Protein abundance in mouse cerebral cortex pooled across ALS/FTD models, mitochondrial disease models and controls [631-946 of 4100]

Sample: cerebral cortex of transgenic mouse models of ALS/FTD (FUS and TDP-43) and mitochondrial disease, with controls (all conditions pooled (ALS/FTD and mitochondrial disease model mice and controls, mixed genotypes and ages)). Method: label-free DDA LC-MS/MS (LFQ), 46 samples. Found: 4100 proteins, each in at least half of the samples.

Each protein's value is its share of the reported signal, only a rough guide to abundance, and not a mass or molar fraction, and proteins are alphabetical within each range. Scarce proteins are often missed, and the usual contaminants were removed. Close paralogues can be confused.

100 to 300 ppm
Abi1; Abr; Acaa2; Acad9; Acat2; Acsf2; Actr1a; Adam22; Add3; Adh5; Afg3l2; Agk; Agl; Ahnak; Ahsa1.
Ak3; Akap5; Alcam; Aldh1a1; Ank3; Anks1b; Anp32a; Anxa7; Ap1g1; Apoo; Arhgap1; Arl8a; Arpc3; Arpc5l; Atic.
Atl1; Atp1b3; Atp5f1e; Atp5if1; Atp5mj; Atp6ap1; Bpnt1; Bsg; C1qbp; Cadm4; Camk2d; Capn2; Capns1; Cask; Caskin1.
Cd47; Cdc42; Cfl2; Chchd3; Ckap5; Clip2; Cmpk1; Cndp2; Cops4; Coro1c; Cotl1; Cox6a1; Cox7c; Cplx2; Crip2.
Cryab; Csnk2a1; Ctsb; Cttn; Cul3; Cyb5b; Cyb5r3; Ddb1; Ddx1; Ddx3x/D1Pas1; Dhx9; Diras2; Dlg1; Dlg3; Dmtn.
Dnaja2; Dst; Dynll1; Dynlrb1; Eci1; Eef1b; Eif4a2; Elob; Epdr1; Eprs1; Eps15l1; Erc2; Esd; Etfdh; Fkbp4.
Flot1; Fus; Gad2; Ganab; Gars1; Gdap1; Gja1; Gk; Glrx; Gltp; Gmfb; Gnas; Gnb5; Gng12; Gng3.
Gpr158; Gprin1; Gpx4; Grb2; Grhpr; Gsk3b; Gsn; Gsta4; Gsto1; H1-0; Hagh; Hapln1; Hars1; Hibadh; Hnrnpa0.
Hnrnpa1; Hnrnpc; Hnrnpr; Hnrnpul2; Hras; Hsd17b10; Hyou1; Iars2; Ipo5; Iqsec1; Ivd; Kcna1; Kcnab2; Kgd4; Kiaa0513.
Kif2a; Klc1; L1cam; Lancl1; Lin7a; Lmnb1; Lonp1; Lrp1; Mal2; Maoa; Maob; Mapk3; Mapre1; Mapre2; Marcks.
Mpc2; Mpp2; Mtarc2; Mtch1; Mthfd1; Myh4; Myh9; Myo18a; Myo1d; Naxe; Nbea; Ncam2; Ndrg1; Ndrg3; Ndufa11.
Ndufa5; Ndufa7; Ndufab1; Ndufb3; Ndufb4; Ndufb5; Ndufs4; Ndufs7; Ndufs8; Necap1; Nherf1; Nipsnap2; Nme1; Nono; Npm1.
Nrcam; Nrxn1; Nsfl1c; Nudt3; Obscn; Ogt; Ola1; Pacs1; Pafah1b2; Paics; Pals2; Pcca; Pclo; Pcp4; Pcsk1n.
Pdcd6ip; Pde2a; Pdia6; Pdxp; Pea15; Pgd; Pgp; Pgrmc1; Phyhip; Pin1; Pip4k2b; Pip5k1c; Ppfia3; Ppib; Ppid.
Ppme1; Ppp2r2a; Ppp2r5e; Ppp3cb; Ppp3r1; Ppp5c; Prdx4; Prkar1a; Prkar2a; Prkce; Prps1; Prrt2; Psma3; Psma4; Psmb5.
Psmc2; Psmc3; Psmd1; Psmd11; Psmd13; Psmd2; Psmd3; Psmd6; Ptpa; Ptprd; Purb; Pvalb; Pzp; Rab18; Rab3d.
Rad23b; Ranbp1; Rap2b; Reep5; Rgs7; Rhog; Rock2; Rpl10a; Rpl11; Rpl12; Rpl15; Rpl18; Rpl23; Rpl23a; Rpl27.
Rpl27a; Rpl3; Rpl30; Rpl5; Rpl6; Rpl7; Rpn1; Rps11; Rps13; Rps15a; Rps18; Rps19; Rps20; Rps25; Rps5.
Rps6; Rtcb; Ryr2; Sbf1; Scamp5; Scn2a; Septin2; Septin9; Serpina1a/Serpina1c; Serpinb1a; Serpinb6; Shank1; Slc17a7; Slc25a13; Slc2a3.
Slc4a10; Slc8a2; Sncg; Spr; Sptb; Srsf3; Strap; Thop1; Timm13; Timm9; Tom1l2; Tpm1; Tpt1; Trim2; Trio.
Ttyh1; Tubb2b; Txnl1; Ube2o; Ubqln2; Ugp2; Uqcrh; Usp14; Vamp1; Vat1; Vcan; Vcl; Wars1; Wasf1; Xpo1.
Yars1.